RuBisCO large subunit-binding protein subunit alpha, chloroplastic (LOC100806471) in Glycine max

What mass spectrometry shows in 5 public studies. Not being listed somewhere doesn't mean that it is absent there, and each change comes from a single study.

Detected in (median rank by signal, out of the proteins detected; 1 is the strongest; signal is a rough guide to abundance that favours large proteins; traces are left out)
radicle	#74 of 3100 (1 study)
alternative protein food	#240 of 4300 (1 study)
seed	#350 of 3500 (1 study)
leaf	#1100 of 1900 (1 study)
root	#3200 of 5500 (1 study)